# Pseudomonas putida PP_3964 Transposase

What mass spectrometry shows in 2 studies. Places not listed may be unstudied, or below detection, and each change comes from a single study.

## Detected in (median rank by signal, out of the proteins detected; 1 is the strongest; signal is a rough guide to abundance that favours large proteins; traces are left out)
- cultured cells; #1600 of 2600 (1 study)

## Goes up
- Pseudomonas putida KT2440 cells | 50 uM PQQ vs DMSO, start-phase culture | 1.5× (n=4)

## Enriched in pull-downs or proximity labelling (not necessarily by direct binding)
- Pseudomonas putida KT2440 cells labeled in situ and enriched on streptavidin | PQQ6 probe vs native PQQ | quantified only in PQQ6 probe (n=4)
- Pseudomonas putida KT2440 cells labeled in situ and enriched on streptavidin | PQQ8 probe vs native PQQ | quantified only in PQQ8 probe (n=4)